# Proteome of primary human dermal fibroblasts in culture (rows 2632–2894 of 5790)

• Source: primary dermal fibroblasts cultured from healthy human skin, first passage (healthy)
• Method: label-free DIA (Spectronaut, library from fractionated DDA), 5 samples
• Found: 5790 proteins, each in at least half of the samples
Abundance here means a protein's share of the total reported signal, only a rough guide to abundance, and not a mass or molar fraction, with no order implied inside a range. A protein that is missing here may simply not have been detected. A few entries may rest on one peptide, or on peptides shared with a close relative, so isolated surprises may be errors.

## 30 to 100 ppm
Symbol	Accession	Name
AASDHPPT	Q9NRN7	L-aminoadipate-semialdehyde dehydrogenase-phosphopantetheinyl transferase
ABHD5	Q8WTS1	1-acylglycerol-3-phosphate O-acyltransferase ABHD5
ACACA	Q13085	Acetyl-CoA carboxylase 1
ACIN1	S4R3H4	Apoptotic chromatin condensation inducer 1
ACSL1	P33121	Long-chain-fatty-acid--CoA ligase 1
AGK	Q53H12	Acylglycerol kinase, mitochondrial
AGO3	Q9H9G7	Protein argonaute-3
AHNAK2	Q8IVF2	Protein AHNAK2
ALDH1A3	P47895	Retinaldehyde dehydrogenase 3
ALDH1L2	Q3SY69	Mitochondrial 10-formyltetrahydrofolate dehydrogenase
ALDH6A1	Q02252	Methylmalonate-semialdehyde/malonate-semialdehyde dehydrogenase [acylating], mitochondrial
ALG2	Q9H553	Alpha-1,3/1,6-mannosyltransferase ALG2
APOOL	Q6UXV4	MICOS complex subunit MIC27
ARHGEF7	Q14155	Rho guanine nucleotide exchange factor 7
ARL6IP4	Q66PJ3	ADP-ribosylation factor-like protein 6-interacting protein 4
ATG4B	Q9Y4P1	Cysteine protease ATG4B
ATP2C1	P98194	Calcium-transporting ATPase type 2C member 1
AUP1	Q9Y679	Lipid droplet-regulating VLDL assembly factor AUP1
BABAM1	Q9NWV8	BRISC and BRCA1-A complex member 1
BABAM2	Q9NXR7	BRISC and BRCA1-A complex member 2
BCAR1	P56945	Breast cancer anti-estrogen resistance protein 1
BCCIP	Q9P287	BRCA2 and CDKN1A-interacting protein
BICD1	Q96G01	Protein bicaudal D homolog 1
BYSL	Q13895	Bystin
C8orf33	Q9H7E9	UPF0488 protein C8orf33
C8orf82	Q6P1X6	UPF0598 protein C8orf82
CAP2	P40123	Adenylyl cyclase-associated protein 2
CARS2	Q9HA77	Probable cysteine--tRNA ligase, mitochondrial
CASP8	Q14790	Caspase-8
CCDC9	Q9Y3X0	Coiled-coil domain-containing protein 9
CCND1	P24385	G1/S-specific cyclin-D1
CDK11B	P21127	Cyclin-dependent kinase 11B
CDKN1A	P38936	Cyclin-dependent kinase inhibitor 1
CDKN2AIPNL	Q96HQ2	CDKN2AIP N-terminal-like protein
CEP170	Q5SW79	Centrosomal protein of 170 kDa
CES1	P23141	Liver carboxylesterase 1
CHAMP1	Q96JM3	Chromosome alignment-maintaining phosphoprotein 1
CLTB	P09497	Clathrin light chain B
CNRIP1	Q96F85	CB1 cannabinoid receptor-interacting protein 1
COASY	Q13057	Bifunctional coenzyme A synthase
COG6	Q9Y2V7	Conserved oligomeric Golgi complex subunit 6
COL4A1	P02462	Collagen alpha-1(IV) chain
COMMD7	Q86VX2	COMM domain-containing protein 7
COMMD9	Q9P000	COMM domain-containing protein 9
COPS4	Q9BT78	COP9 signalosome complex subunit 4
CPSF2	Q9P2I0	Cleavage and polyadenylation specificity factor subunit 2
CUL4A	Q13619	Cullin-4A
CWC27	Q6UX04	Spliceosome-associated protein CWC27 homolog
CYB5R1	Q9UHQ9	NADH-cytochrome b5 reductase 1
CYRIB	Q9NUQ9	CYFIP-related Rac1 interactor B
DAXX	Q9UER7	Death domain-associated protein 6
DCTN1	Q14203	Dynactin subunit 1
DDI2	Q5TDH0	Protein DDI1 homolog 2
DDX23	Q9BUQ8	Probable ATP-dependent RNA helicase DDX23
DDX47	Q9H0S4	Probable ATP-dependent RNA helicase DDX47
DGKA	P23743	Diacylglycerol kinase alpha
DNMT1	P26358	DNA (cytosine-5)-methyltransferase 1
DOCK7	Q96N67	Dedicator of cytokinesis protein 7
DPH5	Q9H2P9	Diphthine methyl ester synthase
DYNC1I1	O14576	Cytoplasmic dynein 1 intermediate chain 1
EDC3	Q96F86	Enhancer of mRNA-decapping protein 3
EDC4	Q6P2E9	Enhancer of mRNA-decapping protein 4
EIF4G3	A0A0U1RQK7	Eukaryotic translation initiation factor 4 gamma 3
EMC7	Q9NPA0	Endoplasmic reticulum membrane protein complex subunit 7
ENAH	Q8N8S7	Protein enabled homolog
ENSA	A0A1W2PRU0	Alpha-endosulfine
ENY2	Q9NPA8	Transcription and mRNA export factor ENY2
ERLEC1	Q96DZ1	Endoplasmic reticulum lectin 1
EXOSC9	Q06265	Exosome complex component RRP45
F2	P00734	Prothrombin
FADS2	O95864	Acyl-CoA 6-desaturase
FAM114A2	Q9NRY5	Protein FAM114A2
FARP1	Q9Y4F1	FERM, ARHGEF and pleckstrin domain-containing protein 1
FBLN1	P23142	Fibulin-1
FHIP2A	Q5W0V3	FHF complex subunit HOOK interacting protein 2A
FMNL2	Q96PY5	Formin-like protein 2
FOXK1	P85037	Forkhead box protein K1
FZD7	O75084	Frizzled-7
GBA1	P04062	Lysosomal acid glucosylceramidase
GMDS	O60547	GDP-mannose 4,6 dehydratase
GNG10	P50151	Guanine nucleotide-binding protein G(I)/G(S)/G(O) subunit gamma-10
GNPNAT1	Q96EK6	Glucosamine 6-phosphate N-acetyltransferase
GOLT1B	Q9Y3E0	Vesicle transport protein GOT1B
GPC1	P35052	Glypican-1
GSTT1	P30711	Glutathione S-transferase theta-1
GTF2A1	P52655	Transcription initiation factor IIA subunit 1
GUK1	Q16774	Guanylate kinase
GZMM	P51124	Granzyme M
HGH1	Q9BTY7	Protein HGH1 homolog
HINT2	Q9BX68	Adenosine 5'-monophosphoramidase HINT2
HOOK3	Q86VS8	Protein Hook homolog 3
HTATSF1	O43719	17S U2 SnRNP complex component HTATSF1
IFITM1	P13164	Interferon-induced transmembrane protein 1
IGF2BP2	Q9Y6M1	Insulin-like growth factor 2 mRNA-binding protein 2
IGFBP6	P24592	Insulin-like growth factor-binding protein 6
IRGQ	Q8WZA9	Immunity-related GTPase family Q protein
ITCH	Q96J02	E3 ubiquitin-protein ligase Itchy homolog
ITGA6	P23229	Integrin alpha-6
IVD	P26440	Isovaleryl-CoA dehydrogenase, mitochondrial
JAK1	P23458	Tyrosine-protein kinase JAK1
KLHL22	Q53GT1	Kelch-like protein 22
LAMTOR3	Q9UHA4	Ragulator complex protein LAMTOR3
LBR	Q14739	Delta(14)-sterol reductase LBR
LCMT1	Q9UIC8	Leucine carboxyl methyltransferase 1
LDB2	O43679	LIM domain-binding protein 2
LEO1	Q8WVC0	RNA polymerase-associated protein LEO1
LIG3	P49916	DNA ligase 3
LIMA1	Q9UHB6	LIM domain and actin-binding protein 1
LIMD1	Q9UGP4	LIM domain-containing protein 1
LPCAT2	Q7L5N7	Lysophosphatidylcholine acyltransferase 2
LTA4H	P09960	Leukotriene A-4 hydrolase
LTV1	Q96GA3	Protein LTV1 homolog
LYPLA2	O95372	Acyl-protein thioesterase 2
LZTFL1	Q9NQ48	Leucine zipper transcription factor-like protein 1
MAP2K3	P46734	Dual specificity mitogen-activated protein kinase kinase 3
MAPRE2	Q15555	Microtubule-associated protein RP/EB family member 2
MAPRE3	Q9UPY8	Microtubule-associated protein RP/EB family member 3
MGAT1	P26572	Alpha-1,3-mannosyl-glycoprotein 2-beta-N-acetylglucosaminyltransferase
MINDY3	Q9H8M7	Ubiquitin carboxyl-terminal hydrolase MINDY-3
MIOS	Q9NXC5	GATOR2 complex protein MIOS
MMP24OS	A0A0U1RRL7	Protein MMP24OS
MOV10	Q9HCE1	Helicase MOV-10
MPC2	O95563	Mitochondrial pyruvate carrier 2
MRPL18	Q9H0U6	Large ribosomal subunit protein uL18m
MRPL23	Q16540	Large ribosomal subunit protein uL23m
MRPL41	Q8IXM3	Large ribosomal subunit protein mL41
MRPL43	Q8N983	Large ribosomal subunit protein mL43
MRPL46	Q9H2W6	Large ribosomal subunit protein mL46
MRPS18C	Q9Y3D5	Small ribosomal subunit protein bS18m
MRPS31	Q92665	Small ribosomal subunit protein mS31
MRPS9	P82933	Small ribosomal subunit protein uS9m
MSRB3	Q8IXL7	Methionine-R-sulfoxide reductase B3
MT-CO1	P00395	Cytochrome c oxidase subunit 1
MTOR	P42345	Serine/threonine-protein kinase mTOR
MYBBP1A	Q9BQG0	Myb-binding protein 1A
MYO18A	Q92614	Unconventional myosin-XVIIIa
MYO9B	Q13459	Unconventional myosin-IXb
NAA20	P61599	N-alpha-acetyltransferase 20
NACC1	Q96RE7	Nucleus accumbens-associated protein 1
NDC1	Q9BTX1	Nucleoporin NDC1
NDUFA11	Q86Y39	NADH dehydrogenase [ubiquinone] 1 alpha subcomplex subunit 11
NDUFAF2	Q8N183	NADH dehydrogenase [ubiquinone] 1 alpha subcomplex assembly factor 2
NECTIN2	Q92692	Nectin-2
NEU1	Q99519	Sialidase-1
NIPSNAP2	O75323	Protein NipSnap homolog 2
NIT1	Q86X76	Deaminated glutathione amidase
NOL7	Q9UMY1	U3 small nucleolar RNA-associated protein NOL7
NOP10	Q9NPE3	H/ACA ribonucleoprotein complex subunit 3
NOP16	Q9Y3C1	Nucleolar protein 16
NOP53	Q9NZM5	Ribosome biogenesis protein NOP53
NRBP1	Q9UHY1	Nuclear receptor-binding protein
NUBP1	P53384	Cytosolic Fe-S cluster assembly factor NUBP1
NUCKS1	Q9H1E3	Nuclear ubiquitous casein and cyclin-dependent kinase substrate 1
NUDCD1	Q96RS6	NudC domain-containing protein 1
NUDT4	Q9NZJ9	Diphosphoinositol polyphosphate phosphohydrolase 2
NUDT5	Q9UKK9	ADP-sugar pyrophosphatase
NUFIP2	Q7Z417	FMR1-interacting protein NUFIP2
NUP54	Q7Z3B4	Nucleoporin p54
NXN	Q6DKJ4	Nucleoredoxin
OSBPL3	Q9H4L5	Oxysterol-binding protein-related protein 3
PAK2	Q13177	Serine/threonine-protein kinase PAK 2
PBK	Q96KB5	Lymphokine-activated killer T-cell-originated protein kinase
PCDHGC3	Q9UN70	Protocadherin gamma-C3
PDE6D	O43924	Retinal rod rhodopsin-sensitive cGMP 3',5'-cyclic phosphodiesterase subunit delta
PDS5A	Q29RF7	Sister chromatid cohesion protein PDS5 homolog A
PDXP	Q96GD0	Chronophin
PELP1	Q8IZL8	Proline-, glutamic acid- and leucine-rich protein 1
PGM3	O95394	Phosphoacetylglucosamine mutase
PIK3C3	Q8NEB9	Phosphatidylinositol 3-kinase catalytic subunit type 3
PIP4K2A	P48426	Phosphatidylinositol 5-phosphate 4-kinase type-2 alpha
PKN2	Q16513	Serine/threonine-protein kinase N2
PLA2G15	Q8NCC3	Lysosomal phospholipase A and acyltransferase
PLCG1	P19174	1-phosphatidylinositol 4,5-bisphosphate phosphodiesterase gamma-1
PLSCR3	Q9NRY6	Phospholipid scramblase 3
PMPCA	Q10713	Mitochondrial-processing peptidase subunit alpha
PMPCB	O75439	Mitochondrial-processing peptidase subunit beta
PNPT1	Q8TCS8	Polyribonucleotide nucleotidyltransferase 1, mitochondrial
PODXL	O00592	Podocalyxin
PPCS	Q9HAB8	Phosphopantothenate--cysteine ligase
PPIE	Q9UNP9	Peptidyl-prolyl cis-trans isomerase E
PPIG	Q13427	Peptidyl-prolyl cis-trans isomerase G
PPP2R5D	Q14738	Serine/threonine-protein phosphatase 2A 56 kDa regulatory subunit delta isoform
PPP4R2	Q9NY27	Serine/threonine-protein phosphatase 4 regulatory subunit 2
PRKCD	Q05655	Protein kinase C delta type
PRPF38B	Q5VTL8	Pre-mRNA-splicing factor 38B
PSMD10	O75832	26S proteasome non-ATPase regulatory subunit 10
PTPN23	Q9H3S7	Tyrosine-protein phosphatase non-receptor type 23
PXK	Q7Z7A4	PX domain-containing protein kinase-like protein
QPCTL	Q9NXS2	Glutaminyl-peptide cyclotransferase-like protein
QRICH1	Q2TAL8	Transcriptional regulator QRICH1
RAB1B	Q9H0U4	Ras-related protein Rab-1B
RAB24	Q969Q5	Ras-related protein Rab-24
RAB8A	P61006	Ras-related protein Rab-8A
RALB	P11234	Ras-related protein Ral-B
RANGAP1	P46060	Ran GTPase-activating protein 1
RAPGEF2	Q9Y4G8	Rap guanine nucleotide exchange factor 2
RBM17	Q96I25	Splicing factor 45
RBM5	P52756	RNA-binding protein 5
REEP3	Q6NUK4	Receptor expression-enhancing protein 3
RGS10	O43665	Regulator of G-protein signaling 10
RHOT2	Q8IXI1	Mitochondrial Rho GTPase 2
RNF2	Q99496	E3 ubiquitin-protein ligase RING2
ROMO1	P60602	Reactive oxygen species modulator 1
RPL7L1	Q6DKI1	Ribosomal protein uL30-like
RPRD1B	Q9NQG5	Regulation of nuclear pre-mRNA domain-containing protein 1B
RPS6KA1	Q15418	Ribosomal protein S6 kinase alpha-1
RUFY1	Q96T51	RUN and FYVE domain-containing protein 1
SCAF4	O95104	SR-related and CTD-associated factor 4
SCYL2	Q6P3W7	SCY1-like protein 2
SDC2	P34741	Syndecan-2
SEC24A	O95486	Protein transport protein Sec24A
SEC62	Q99442	Translocation protein SEC62
SEPHS1	P49903	Selenide, water dikinase 1
SIGMAR1	Q99720	Sigma non-opioid intracellular receptor 1
SLC16A2	P36021	Monocarboxylate transporter 8
SLC35E1	Q96K37	Solute carrier family 35 member E1
SMAP	O00193	Small acidic protein
SMARCA1	P28370	SWI/SNF-related matrix-associated actin-dependent regulator of chromatin subfamily A member 1
SMARCA5	O60264	SWI/SNF-related matrix-associated actin-dependent regulator of chromatin subfamily A member 5
SMARCC2	Q8TAQ2	SWI/SNF complex subunit SMARCC2
SMPD4	Q9NXE4	Sphingomyelin phosphodiesterase 4
SMTN	P53814	Smoothelin
SNAP23	O00161	Synaptosomal-associated protein 23
SNAPIN	O95295	SNARE-associated protein Snapin
SNX29	Q8TEQ0	Sorting nexin-29
SPART	Q8N0X7	Spartin
STAT3	P40763	Signal transducer and activator of transcription 3
STBD1	O95210	Starch-binding domain-containing protein 1
STX8	Q9UNK0	Syntaxin-8
TBC1D5	Q92609	TBC1 domain family member 5
TBCD	Q9BTW9	Tubulin-specific chaperone D
TBK1	Q9UHD2	Serine/threonine-protein kinase TBK1
THOC6	Q86W42	THO complex subunit 6
THOP1	P52888	Thimet oligopeptidase
THTPA	Q9BU02	Thiamine-triphosphatase
TIMM10	P62072	Mitochondrial import inner membrane translocase subunit Tim10
TMA7	Q9Y2S6	Translation machinery-associated protein 7
TMEM192	Q8IY95	Transmembrane protein 192
TMEM87A	Q8NBN3	Transmembrane protein 87A
TMT1A	Q9H8H3	Thiol S-methyltransferase TMT1A
TOR3A	Q9H497	Torsin-3A
TRIM3	O75382	Tripartite motif-containing protein 3
TRIOBP	Q9H2D6	TRIO and F-actin-binding protein
TRMT10C	Q7L0Y3	tRNA methyltransferase 10 homolog C
TRMT6	Q9UJA5	tRNA (adenine(58)-N(1))-methyltransferase non-catalytic subunit TRM6
TSPYL5	Q86VY4	Testis-specific Y-encoded-like protein 5
TTC9C	Q8N5M4	Tetratricopeptide repeat protein 9C
TXLNA	P40222	Alpha-taxilin
UBE2H	P62256	Ubiquitin-conjugating enzyme E2 H
UBL4A	P11441	Ubiquitin-like protein 4A
UMPS	P11172	Uridine 5'-monophosphate synthase
UTP14A	Q9BVJ6	U3 small nucleolar RNA-associated protein 14 homolog A
UXT	Q9UBK9	Protein UXT
VKORC1L1	Q8N0U8	Vitamin K epoxide reductase complex subunit 1-like protein 1
VPS16	Q9H269	Vacuolar protein sorting-associated protein 16 homolog
WBP11	Q9Y2W2	WW domain-binding protein 11
WDR18	Q9BV38	WD repeat-containing protein 18
XRCC1	P18887	DNA repair protein XRCC1
YIF1B	Q5BJH7	Protein YIF1B
ZC3H7B	Q9UGR2	Zinc finger CCCH domain-containing protein 7B
ZFR	Q96KR1	Zinc finger RNA-binding protein
ZMPSTE24	O75844	CAAX prenyl protease 1 homolog
ZNF598	Q86UK7	E3 ubiquitin-protein ligase ZNF598